**Scavenger receptor cysteine-rich type 1 protein M130 (CD163), Canis lupus**

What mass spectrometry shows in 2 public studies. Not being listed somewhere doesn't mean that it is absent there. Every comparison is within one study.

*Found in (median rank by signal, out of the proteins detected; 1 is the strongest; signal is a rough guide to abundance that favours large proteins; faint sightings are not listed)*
- mammary tumor  no. 520 of 2000 (1 study)
- cerebrospinal fluid  no. 440 of 1000 (1 study)

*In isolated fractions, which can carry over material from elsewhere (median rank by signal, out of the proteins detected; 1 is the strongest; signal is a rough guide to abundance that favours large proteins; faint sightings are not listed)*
- cerebrospinal fluid, SEC fraction 5  no. 360 of 1200 (1 study)

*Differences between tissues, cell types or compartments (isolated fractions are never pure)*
- SEC fraction 3 (EV-enriched) vs intact CSF [pooled cerebrospinal fluid from dogs]: 8× lower (n=3)
- SEC fraction 3 vs SEC fraction 5 [pooled cerebrospinal fluid from dogs]: 14× lower (n=3)